PDXDC1 Pyridoxal-dependent decarboxylase domain-containing protein 1 in Felis catus

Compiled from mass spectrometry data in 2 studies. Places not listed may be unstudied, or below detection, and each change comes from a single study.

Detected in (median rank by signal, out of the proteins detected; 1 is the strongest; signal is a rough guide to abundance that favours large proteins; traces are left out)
- oocytes	no. 1400 of 3200 (1 study)
- renal cortex	no. 1600 of 2600 (1 study)
- renal medulla	no. 1700 of 2400 (1 study)